# Os05g0401200 (Os05g0401200 protein) in Oryza sativa

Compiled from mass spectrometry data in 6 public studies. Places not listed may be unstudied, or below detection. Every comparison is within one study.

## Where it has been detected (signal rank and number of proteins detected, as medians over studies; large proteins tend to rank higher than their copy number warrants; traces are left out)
• leaf  rank 1800 of 7700 (4 studies, 690 to 3400)
• shoot  rank 2200 of 4300 (1 study)
• shoot (Oryza sativa with Rhizoctonia solani)  rank 2300 of 4300 (1 study)
• seedling  rank 2500 of 4200 (1 study)